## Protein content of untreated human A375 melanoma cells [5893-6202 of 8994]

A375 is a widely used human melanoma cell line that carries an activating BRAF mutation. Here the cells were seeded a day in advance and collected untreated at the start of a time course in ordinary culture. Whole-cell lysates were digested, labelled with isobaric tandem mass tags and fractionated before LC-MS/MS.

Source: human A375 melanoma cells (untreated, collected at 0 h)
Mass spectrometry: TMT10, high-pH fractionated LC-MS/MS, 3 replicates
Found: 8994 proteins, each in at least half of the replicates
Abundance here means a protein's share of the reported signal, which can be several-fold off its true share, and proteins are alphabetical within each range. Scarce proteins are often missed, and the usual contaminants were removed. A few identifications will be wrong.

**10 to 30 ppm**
Isobutyryl-CoA dehydrogenase, mitochondrial (ACAD8) [Q9UKU7]; Acyl-coenzyme A thioesterase 11 (ACOT11) [Q8WXI4]; Beta-centractin (ACTR1B) [P42025]; Arf-GAP with GTPase, ANK repeat and PH domain-containing protein 1 (AGAP1) [Q9UPQ3]; Angiogenic factor with G patch and FHA domains 1 (AGGF1) [Q8N302]; Methylmalonate-semialdehyde/malonate-semialdehyde dehydrogenase [acylating], mitochondrial (ALDH6A1) [Q02252]; Nucleic acid dioxygenase ALKBH1 (ALKBH1) [Q13686]; Alpha-ketoglutarate-dependent dioxygenase alkB homolog 3 (ALKBH3) [Q96Q83]; N-acetylglucosamine-6-phosphate deacetylase (AMDHD2) [Q9Y303]; AMMECR1-like protein (AMMECR1L) [Q6DCA0]; Angiomotin-like protein 2 (AMOTL2) [Q9Y2J4]; Ankyrin repeat domain-containing protein 10 (ANKRD10) [Q9NXR5]; Serine/threonine-protein phosphatase 6 regulatory ankyrin repeat subunit B (ANKRD44) [Q8N8A2]; AP-1 complex subunit sigma-2 (AP1S2) [P56377]; AP-2 complex subunit sigma (AP2S1) [P53680]; MICOS complex subunit MIC26 (APOO) [Q9BUR5]; ADP-ribosylation factor-like protein 13B (ARL13B) [Q3SXY8]; ADP-ribosylation factor-like protein 5B (ARL5B) [Q96KC2]; Histone-lysine N-methyltransferase ASH1L (ASH1L) [Q9NR48]; Putative Polycomb group protein ASXL2 (ASXL2) [Q76L83]; Atrophin-1 (ATN1) [P54259]; Phospholipid-transporting ATPase IG (ATP11C) [Q8NB49]; Sodium/potassium-transporting ATPase subunit alpha-3 (ATP1A3) [P13637]; Copper-transporting ATPase 1 (ATP7A) [Q04656]; ATP synthase mitochondrial F1 complex assembly factor 2 (ATPAF2) [Q8N5M1].
Branched-chain alpha-ketoacid dehydrogenase kinase (BCKDK) [O14874]; Biogenesis of lysosome-related organelles complex 1 subunit 4 (BLOC1S4) [Q9NUP1]; Serine/threonine-protein kinase B-raf (BRAF) [P15056]; Bromodomain-containing protein 9 (BRD9) [Q9H8M2]; Breast cancer metastasis-suppressor 1 (BRMS1) [Q9HCU9]; ADP-ribosyl cyclase/cyclic ADP-ribose hydrolase 2 (BST1) [Q10588]; Protein C10 (C12orf57) [Q99622]; Bombesin receptor-activated protein C6orf89 (C6orf89) [Q6UWU4]; UPF0598 protein C8orf82 (C8orf82) [Q6P1X6]; Carbonic anhydrase 13 (CA13) [Q8N1Q1]; N-acetylneuraminate (7)9-O-acetyltransferase (CASD1) [Q96PB1]; CASP8-associated protein 2 (CASP8AP2) [Q9UKL3]; Cytosolic arginine sensor for mTORC1 subunit 2 (CASTOR2) [A6NHX0]; Chromobox protein homolog 6 (CBX6) [O95503]; M-phase inducer phosphatase 2 (CDC25B) [P30305]; M-phase inducer phosphatase 3 (CDC25C) [P30307]; Cell division cycle 7-related protein kinase (CDC7) [O00311]; Cell division cycle-associated protein 4 (CDCA4) [Q9BXL8]; Cadherin-1 (CDH1) [P12830]; Cyclin-dependent kinase 17 (CDK17) [Q00537]; Centromere protein V (CENPV) [Q7Z7K6]; Centrosomal protein of 112 kDa (CEP112) [Q8N8E3]; Centrosomal protein of 192 kDa (CEP192) [Q8TEP8]; Centrosomal protein of 95 kDa (CEP95) [Q96GE4]; Chromodomain-helicase-DNA-binding protein 6 (CHD6) [Q8TD26].
Charged multivesicular body protein 6 (CHMP6) [Q96FZ7]; CBY1-interacting BAR domain-containing protein 1 (CIBAR1) [A1XBS5]; Citramalyl-CoA lyase, mitochondrial (CLYBL) [Q8N0X4]; COX assembly mitochondrial protein homolog (CMC1) [Q7Z7K0]; COX assembly mitochondrial protein 2 homolog (CMC2) [Q9NRP2]; Metal transporter CNNM3 (CNNM3) [Q8NE01]; Cytochrome c oxidase assembly factor 1 homolog (COA1) [Q9GZY4]; Ubiquinone biosynthesis O-methyltransferase, mitochondrial (COQ3) [Q9NZJ6]; Cytochrome c oxidase copper chaperone (COX17) [Q14061]; Cytochrome c oxidase subunit 7A2, mitochondrial (COX7A2) [P14406]; Cytochrome c oxidase subunit 7A2-like, mitochondrial (COX7A2L) [O14548]; Carboxypeptidase A4 (CPA4) [Q9UI42]; Copine-7 (CPNE7) [Q9UBL6]; Protein disulfide isomerase CRELD1 (CRELD1) [Q96HD1]; Cryptochrome-1 (CRY1) [Q16526]; Lambda-crystallin homolog (CRYL1) [Q9Y2S2]; Casein kinase I isoform delta (CSNK1D) [P48730]; Carboxy-terminal domain RNA polymerase II polypeptide A small phosphatase 1 (CTDSP1) [Q9GZU7]; Cytochrome b5 (CYB5A) [P00167]; NADH-cytochrome b5 reductase 2 (CYB5R2) [Q6BCY4]; DCN1-like protein 3 (DCUN1D3) [Q8IWE4]; DET1- and DDB1-associated protein 1 (DDA1) [Q9BW61]; Peroxisomal 2,4-dienoyl-CoA reductase [(3E)-enoyl-CoA-producing] (DECR2) [Q9NUI1]; Decreased expression in renal and prostate cancer protein (DERPC) [P0CG12]; Deoxyguanosine kinase, mitochondrial (DGUOK) [Q16854].
Dehydrogenase/reductase SDR family member 1 (DHRS1) [Q96LJ7]; Divergent protein kinase domain 1A (DIPK1A) [Q5T7M9]; Divergent protein kinase domain 2A (DIPK2A) [Q8NDZ4]; DnaJ homolog subfamily B member 2 (DNAJB2) [P25686]; DNA (cytosine-5)-methyltransferase 3A (DNMT3A) [Q9Y6K1]; Segment polarity protein dishevelled homolog DVL-1 (DVL1/DVL1P1) [O14640]; Dynein light chain Tctex-type 1 (DYNLT1) [P63172]; Ephrin-B2 (EFNB2) [P52799]; Protein EFR3 homolog A (EFR3A) [Q14156]; Very long chain fatty acid elongase 5 (ELOVL5) [Q9NYP7]; Elongator complex protein 5 (ELP5) [Q8TE02]; Structure-specific endonuclease subunit EME1 (EME1) [Q96AY2]; Epithelial membrane protein 3 (EMP3) [P54852]; Ephrin type-B receptor 4 (EPHB4) [P54760]; EPM2A-interacting protein 1 (EPM2AIP1) [Q7L775]; ETS translocation variant 4 (ETV4) [P43268]; Fanconi anemia core complex-associated protein 100 (FAAP100) [Q0VG06]; FAS-associated death domain protein (FADD) [Q13158]; Constitutive coactivator of PPAR-gamma-like protein 2 (FAM120C) [Q9NX05]; Protein FAM177A1 (FAM177A1) [Q8N128]; Protein FAM204A (FAM204A) [Q9H8W3]; Protein FAM234A (FAM234A) [Q9H0X4]; Protein FAM76A (FAM76A) [Q8TAV0]; Fanconi anemia group A protein (FANCA) [O15360]; Fanconi anemia group G protein (FANCG) [O15287].
FERM, ARHGEF and pleckstrin domain-containing protein 2 (FARP2) [O94887]; F-box only protein 2 (FBXO2) [Q9UK22]; F-box/WD repeat-containing protein 9 (FBXW9) [Q5XUX1]; F-BAR and double SH3 domains protein 2 (FCHSD2) [O94868]; Four and a half LIM domains protein 1 (FHL1) [Q13642]; Peptidyl-prolyl cis-trans isomerase FKBP11 (FKBP11) [Q9NYL4]; FLYWCH family member 2 (FLYWCH2) [Q96CP2]; Protein FMC1 homolog (FMC1) [Q96HJ9]; Fucose-1-phosphate guanylyltransferase (FPGT) [O14772]; FERM domain-containing protein 6 (FRMD6) [Q96NE9]; GDP-fucose protein O-fucosyltransferase 4 (FUT11) [Q495W5]; Galactose mutarotase (GALM) [Q96C23]; N-acetylgalactosamine-6-sulfatase (GALNS) [P34059]; GATA zinc finger domain-containing protein 1 (GATAD1) [Q8WUU5]; Glutamine amidotransferase-like class 1 domain-containing protein 1 (GATD1) [Q8NB37]; Glycine cleavage system H protein, mitochondrial (GCSH) [P23434]; Glycerophosphodiester phosphodiesterase 1 (GDE1) [Q9NZC3]; GRB10-interacting GYF protein 1 (GIGYF1) [O75420]; Glutaredoxin-related protein 5, mitochondrial (GLRX5) [Q86SX6]; GPN-loop GTPase 2 (GPN2) [Q9H9Y4]; Glycogen synthase kinase-3 alpha (GSK3A) [P49840]; Glucoside xylosyltransferase 1 (GXYLT1) [Q4G148]; Histone deacetylase 7 (HDAC7) [Q8WUI4]; Probable E3 ubiquitin-protein ligase HECTD4 (HECTD4) [Q9Y4D8]; Methyltransferase HEMK2 (HEMK2) [Q9Y5N5].
Protein HEXIM2 (HEXIM2) [Q96MH2]; 3-hydroxy-3-methylglutaryl-coenzyme A reductase (HMGCR) [P04035]; High mobility group nucleosome-binding domain-containing protein 5 (HMGN5) [P82970]; Protein Hook homolog 2 (HOOK2) [Q96ED9]; BLOC-2 complex member HPS3 (HPS3) [Q969F9]; Serine protease HTRA2, mitochondrial (HTRA2) [O43464]; Little elongation complex subunit 1 (ICE1) [Q9Y2F5]; DNA-binding protein inhibitor ID-1 (ID1) [P41134]; Interferon-related developmental regulator 1 (IFRD1) [O00458]; Intraflagellar transport protein 25 homolog (IFT25) [Q9Y547]; Intraflagellar transport protein 27 homolog (IFT27) [Q9BW83]; INO80 complex subunit C (INO80C) [Q6PI98]; Inositol polyphosphate-5-phosphatase A (INPP5A) [Q14642]; Iron-sulfur cluster assembly 1 homolog, mitochondrial (ISCA1) [Q9BUE6]; Isochorismatase domain-containing protein 2 (ISOC2) [Q96AB3]; Integrin alpha-4 (ITGA4) [P13612]; E3 ubiquitin-protein ligase Jade-2 (JADE2) [Q9NQC1]; Jerky protein homolog (JRK) [O75564]; Kelch repeat and BTB domain-containing protein 7 (KBTBD7) [Q8WVZ9]; Lysine-specific histone demethylase 2 (KDM1B) [Q8NB78]; Putative monooxygenase p33MONOX (KIAA1191) [Q96A73]; Kinesin-like protein KIF18A (KIF18A) [Q8NI77]; Kinesin heavy chain isoform 5C (KIF5C) [O60282]; Kit ligand (KITLG) [P21583]; Kelch domain-containing protein 3 (KLHDC3) [Q9BQ90].
Kelch-like protein 12 (KLHL12) [Q53G59]; Kelch-like protein 26 (KLHL26) [Q53HC5]; Kelch-like protein 36 (KLHL36) [Q8N4N3]; Kelch-like protein 7 (KLHL7) [Q8IXQ5]; Serine beta-lactamase-like protein LACTB, mitochondrial (LACTB) [P83111]; La-related protein 6 (LARP6) [Q9BRS8]; Low density lipoprotein receptor adapter protein 1 (LDLRAP1) [Q5SW96]; Lipoyl synthase, mitochondrial (LIAS) [O43766]; Leucine-zipper-like transcriptional regulator 1 (LZTR1) [Q8N653]; Transcription factor MafF (MAFF) [Q9ULX9]; Transcription factor MafG (MAFG) [O15525]; Mastermind-like protein 3 (MAML3) [Q96JK9]; Protein MANBAL (MANBAL) [Q9NQG1]; Amine oxidase [flavin-containing] A (MAOA) [P21397]; Mitogen-activated protein kinase kinase kinase 6 (MAP3K6) [O95382]; Microtubule-associated protein 9 (MAP9) [Q49MG5]; Mitogen-activated protein kinase 13 (MAPK13) [O15264]; E3 ubiquitin-protein ligase MARCHF6 (MARCHF6) [O60337]; Nucleotidyltransferase MB21D2 (MB21D2) [Q8IYB1]; DNA helicase MCM8 (MCM8) [Q9UJA3]; Mediator of RNA polymerase II transcription subunit 10 (MED10) [Q9BTT4]; RNA-binding protein MEX3A (MEX3A) [A1L020]; Uroporphyrinogen-III synthase (Mgu) [P10746]; MHC class I polypeptide-related sequence A (MICA) [Q29983]; Mid1-interacting protein 1 (MID1IP1) [Q9NPA3].
Probable ubiquitin carboxyl-terminal hydrolase MINDY-4 (MINDY4) [Q4G0A6]; E3 ubiquitin-protein ligase makorin-1 (MKRN1) [Q9UHC7]; Matrix metalloproteinase-16 (MMP16) [P51512]; Meiotic nuclear division protein 1 homolog (MND1) [Q9BWT6]; Myb/SANT-like DNA-binding domain-containing protein 2 (MSANTD2) [Q6P1R3]; Male-specific lethal 1 homolog (MSL1) [Q68DK7]; E3 ubiquitin-protein ligase MSL2 (MSL2) [Q9HCI7]; ATP synthase F(0) complex subunit a (MT-ATP6) [P00846]; Microtubule cross-linking factor 1 (MTCL1) [Q9Y4B5]; Methionyl-tRNA formyltransferase, mitochondrial (MTFMT) [Q96DP5]; Methylenetetrahydrofolate reductase (NADPH) (MTHFR) [P42898]; Translation initiation factor IF-3, mitochondrial (MTIF3) [Q9H2K0]; Unconventional myosin-X (MYO10) [Q9HD67]; Unconventional myosin-Vc (MYO5C) [Q9NQX4]; N-alpha-acetyltransferase 38, NatC auxiliary subunit (NAA38) [Q9BRA0]; NGFI-A-binding protein 1 (NAB1) [Q13506]; Alpha-N-acetylglucosaminidase (NAGLU) [P54802]; Nuclear distribution protein nudE-like 1 (NDEL1) [Q9GZM8]; NADH dehydrogenase [ubiquinone] 1 alpha subcomplex subunit 5 (NDUFA5) [Q16718]; Nectin-2 (NECTIN2) [Q92692]; Serine/threonine-protein kinase Nek4 (NEK4) [P51957]; Serine/threonine-protein kinase Nek6 (NEK6) [Q9HC98]; Nuclear factor 1 B-type (NFIB) [O00712]; NF-kappa-B inhibitor epsilon (NFKBIE) [O00221]; Nuclear transcription factor Y subunit beta (NFYB) [P25208].
Peptide-N(4)-(N-acetyl-beta-glucosaminyl)asparagine amidase (NGLY1) [Q96IV0]; NHS-like protein 3 (NHSL3) [Q9P206]; Protein N-terminal glutamine amidohydrolase (NTAQ1) [Q96HA8]; Metalloendopeptidase OMA1, mitochondrial (OMA1) [Q96E52]; Oxysterol-binding protein-related protein 2 (OSBPL2) [Q9H1P3]; tRNA N6-adenosine threonylcarbamoyltransferase, mitochondrial (OSGEPL1) [Q9H4B0]; Protein kinase C and casein kinase substrate in neurons protein 1 (PACSIN1) [Q9BY11]; Pantothenate kinase 3 (PANK3) [Q9H999]; POZ-, AT hook-, and zinc finger-containing protein 1 (PATZ1) [Q9HBE1]; Pre-B-cell leukemia transcription factor 2 (PBX2) [P40425]; Protocadherin-11 X-linked (PCDH11X/PCDH11Y) [Q9BZA7]; Retinal rod rhodopsin-sensitive cGMP 3',5'-cyclic phosphodiesterase subunit delta (PDE6D) [O43924]; [Pyruvate dehydrogenase (acetyl-transferring)] kinase isozyme 1, mitochondrial (PDK1) [Q15118]; All trans-polyprenyl-diphosphate synthase PDSS2 (PDSS2) [Q86YH6]; PHD finger protein 1 (PHF1) [O43189]; Phosphorylase b kinase regulatory subunit alpha, liver isoform (PHKA2) [P46019]; Phytanoyl-CoA dioxygenase, peroxisomal (PHYH) [O14832]; E3 SUMO-protein ligase PIAS3 (PIAS3) [Q9Y6X2]; Protein PIMREG (PIMREG) [Q9BSJ6]; Type 1 phosphatidylinositol 4,5-bisphosphate 4-phosphatase (PIP4P1) [Q86T03]; Polycystin-2 (PKD2) [Q13563]; Phospholipid phosphatase 2 (PLPP2) [O43688]; Phospholipid scramblase 1 (PLSCR1) [O15162]; DNA-directed RNA polymerase II subunit RPB4 (POLR2D) [O15514]; E3 ubiquitin-protein ligase PPP1R11 (PPP1R11) [O60927].
Protein phosphatase 1 regulatory subunit 3D (PPP1R3D) [O95685]; Proteasome subunit beta type-10 (PSMB10) [P40306]; Phosphatidylinositol 3,4,5-trisphosphate 3-phosphatase and dual-specificity protein phosphatase PTEN (PTEN) [P60484]; R3H and coiled-coil domain-containing protein 1 (R3HCC1) [Q9Y3T6]; Ras-related protein Rab-3A (RAB3A) [P20336]; Guanine nucleotide exchange factor for Rab-3A (RAB3IL1) [Q8TBN0]; Ras-related protein Rab-6B (RAB6B) [Q9NRW1]; Ribonucleoprotein PTB-binding 2 (RAVER2) [Q9HCJ3]; RNA-binding protein 47 (RBM47) [A0AV96]; RNA-binding protein with multiple splicing (RBPMS) [Q93062]; RecQ-mediated genome instability protein 2 (RMI2) [Q96E14]; E3 ubiquitin-protein transferase RMND5B (RMND5B) [Q96G75]; E3 ubiquitin-protein ligase RNF167 (RNF167) [Q9H6Y7]; E3 ubiquitin-protein ligase RNF169 (RNF169) [Q8NCN4]; E3 ubiquitin-protein ligase RNF34 (RNF34) [Q969K3]; Radical S-adenosyl methionine domain-containing protein 1, mitochondrial (RSAD1) [Q9HA92]; Sterile alpha motif domain-containing protein 9-like (SAMD9L) [Q8IVG5]; Syndecan-2 (SDC2) [P34741]; Succinate dehydrogenase [ubiquinone] cytochrome b small subunit, mitochondrial (SDHD) [O14521]; Protein transport protein Sec61 subunit gamma (SEC61G) [P60059]; Protein adenylyltransferase SelO, mitochondrial (SELENOO) [Q9BVL4]; Small EDRK-rich factor 2 (SERF2) [P84101]; Small G protein signaling modulator 3 (SGSM3) [Q96HU1]; SH3 domain-binding protein 5-like (SH3BP5L) [Q7L8J4]; SH3 domain and tetratricopeptide repeat-containing protein 1 (SH3TC1) [Q8TE82].
Signal-induced proliferation-associated 1-like protein 1 (SIPA1L1) [O43166]; Solute carrier family 25 member 33 (SLC25A33) [Q9BSK2]; Long-chain fatty acid transport protein 2 (SLC27A2) [O14975]; Solute carrier family 2, facilitated glucose transporter member 3 (SLC2A3/SLC2A14) [P11169]; Solute carrier family 35 member G2 (SLC35G2) [Q8TBE7]; Solute carrier family 38 member 10 (SLC38A10) [Q9HBR0]; U11/U12 small nuclear ribonucleoprotein 48 kDa protein (SNRNP48) [Q6IEG0]; Sorting nexin-21 (SNX21) [Q969T3]; Transcription factor SOX-9 (SOX9) [P48436]; Signal peptidase complex subunit 1 (SPCS1) [Q9Y6A9]; Spindle and centriole-associated protein 1 (SPICE1) [Q8N0Z3]; Kunitz-type protease inhibitor 2 (SPINT2) [O43291]; Sulfiredoxin-1 (SRXN1) [Q9BYN0]; Afadin- and alpha-actinin-binding protein (SSX2IP) [Q9Y2D8]; Transcription initiation factor TFIID subunit 8 (TAF8) [Q7Z7C8]; Transmembrane anterior posterior transformation protein 1 homolog (TAPT1) [Q6NXT6]; TBC1 domain family member 8B (TBC1D8B) [Q0IIM8]; Tubulin-specific chaperone cofactor E-like protein (TBCEL) [Q5QJ74]; V-type proton ATPase 116 kDa subunit a 3 (TCIRG1) [Q13488]; Tyrosyl-DNA phosphodiesterase 1 (TDP1) [Q9NUW8]; Teneurin-3 (TENM3) [Q9P273]; Transcription factor AP-2-beta (TFAP2B) [Q92481]; THAP domain-containing protein 11 (THAP11) [Q96EK4]; Thiamine-triphosphatase (THTPA) [Q9BU02]; TLC domain-containing protein 3A (TLCD3A) [Q8TBR7].
Transducin-like enhancer protein 4 (TLE4) [Q04727]; TLE family member 5 (TLE5) [Q08117]; Transmembrane 7 superfamily member 3 (TM7SF3) [Q9NS93]; Transmembrane protein 120B (TMEM120B) [A0PK00]; Tumor necrosis factor alpha-induced protein 2 (TNFAIP2) [Q03169]; Tumor necrosis factor receptor superfamily member 10B (TNFRSF10B) [O14763]; TRAF2 and NCK-interacting protein kinase (TNIK) [Q9UKE5]; Trinucleotide repeat-containing gene 18 protein (TNRC18) [O15417]; EKC/KEOPS complex subunit TPRKB (TPRKB) [Q9Y3C4]; Taperin (TPRN) [Q4KMQ1]; TNF receptor-associated factor 1 (TRAF1) [Q13077]; Three-prime repair exonuclease 1 (TREX1) [Q9NSU2]; tRNA 2'-phosphotransferase 1 (TRPT1) [Q86TN4]; Tetratricopeptide repeat protein 21B (TTC21B) [Q7Z4L5]; Ubiquitin-conjugating enzyme E2 D1 (UBE2D1/UBE2D4) [P51668]; Ubinuclein-1 (UBN1) [Q9NPG3]; Ubiquitin domain-containing protein 2 (UBTD2) [Q8WUN7]; WASH complex subunit 2C (WASHC2C) [Q9Y4E1]; DNA repair protein XRCC3 (XRCC3) [O43542]; Xyloside xylosyltransferase 1 (XXYLT1) [Q8NBI6]; Protein YIPF4 (YIPF4) [Q9BSR8]; Protein yippee-like 5 (YPEL5) [P62699]; Zinc finger and BTB domain-containing protein 10 (ZBTB10) [Q96DT7]; Zinc finger and BTB domain-containing protein 14 (ZBTB14) [O43829]; Zinc finger CCHC domain-containing protein 24 (ZCCHC24) [Q8N2G6].
Zinc finger E-box-binding homeobox 1 (ZEB1) [P37275]; Zinc finger X-chromosomal protein (ZFX/ZFY) [P17010]; Zinc finger FYVE domain-containing protein 1 (ZFYVE1) [Q9HBF4]; Zinc finger FYVE domain-containing protein 9 (ZFYVE9) [O95405]; Zinc finger protein 407 (ZNF407) [Q9C0G0]; E3 SUMO-protein ligase ZNF451 (ZNF451) [Q9Y4E5]; Zinc finger protein 532 (ZNF532) [Q9HCE3]; Zinc finger protein 740 (ZNF740) [Q8NDX6]; Zinc finger SWIM domain-containing protein 8 (ZSWIM8) [A7E2V4]; ZZ-type zinc finger-containing protein 3 (ZZZ3) [Q8IYH5].